**Plasma metabolites six months after enrolment in tuberculosis household contacts who later progressed to active TB versus those who stayed healthy**

HIV-negative household contacts of tuberculosis patients at several African sites gave blood at enrolment and again during two years of follow-up. Samples taken at six months came only from people still free of TB at that time, so those who later developed active disease (progressors) were sampled before diagnosis, possibly during early subclinical infection. Progressors were compared with contacts who stayed healthy, matched by site, age class and sex, using untargeted plasma metabolomics.

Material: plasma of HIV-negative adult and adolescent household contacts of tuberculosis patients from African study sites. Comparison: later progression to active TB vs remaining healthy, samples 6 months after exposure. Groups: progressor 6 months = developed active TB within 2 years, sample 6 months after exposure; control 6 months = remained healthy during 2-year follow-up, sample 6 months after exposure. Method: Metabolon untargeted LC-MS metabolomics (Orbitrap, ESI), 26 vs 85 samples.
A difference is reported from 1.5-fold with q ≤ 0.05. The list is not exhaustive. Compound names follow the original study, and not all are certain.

Of 651 compounds compared, 5 were higher and none lower in “progressor 6 months” than in “control 6 months”.

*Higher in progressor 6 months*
  LPS 18:0 (tentative) [5x]
  Asparagylisoleucine [4.6x]
  Phe-Gly [2.2x]
  Glutamylleucine (tentative) [1.7x]
  N-Acetylneuraminic acid [1.5x]

Three of the higher compounds are dipeptides, and one is a tentatively identified lysophosphatidylserine, so these identities deserve caution. N-acetylneuraminic acid (sialic acid) is a terminal sugar on many acute-phase glycoproteins, and its plasma level rises with systemic inflammation. Several study sites are pooled in both groups.